FAM136A (Protein FAM136A), Bos taurus

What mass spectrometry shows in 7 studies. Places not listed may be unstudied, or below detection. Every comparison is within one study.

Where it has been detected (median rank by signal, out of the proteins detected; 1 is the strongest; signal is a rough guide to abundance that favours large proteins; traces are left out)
testis | no. 930 of 4400 (1 study)
sperm | no. 880 of 2000 (2 studies, 860 to 900)
submandibular gland | no. 2000 of 3100 (1 study)
kidney | no. 2700 of 5200 (1 study)
arcuate nucleus | no. 2800 of 4300 (1 study)

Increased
estrous cycle day 8-12 vs day 5-7 [corpus luteum of German Fleckvieh dairy cows]: 2.3-fold (n=8)